## At5g19900 PRLI-interacting factor, putative in Arabidopsis thaliana

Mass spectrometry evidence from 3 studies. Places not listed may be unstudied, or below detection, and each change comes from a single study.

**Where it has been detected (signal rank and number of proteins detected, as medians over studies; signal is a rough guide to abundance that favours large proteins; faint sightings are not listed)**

- whole plant; no. 4600 of 10000 (1 study)

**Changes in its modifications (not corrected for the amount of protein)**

- K233 ubiquitination (K-ε-GG) (AT5G19900): dexamethasone (10 µM, 6 h, VND7 induction) vs mock, in VND7-VP16-GR line — 10-day-old Arabidopsis thaliana seedlings — quantified only in VND7 DEX (n=4)
- K388 ubiquitination (K-ε-GG) (AT5G19900): dexamethasone (10 µM, 6 h, VND7 induction) vs mock, in VND7-VP16-GR line — 10-day-old Arabidopsis thaliana seedlings — quantified only in VND7 DEX (n=4)
- K412 ubiquitination (K-ε-GG) (AT5G19900): dexamethasone (10 µM, 6 h, VND7 induction) vs mock, in VND7-VP16-GR line — 10-day-old Arabidopsis thaliana seedlings — quantified only in VND7 DEX (n=4)
- S273 phosphorylation (AT5G19900): phosphate vs phosphite — Arabidopsis thaliana suspension cell cultures — 7.7× higher (n=3)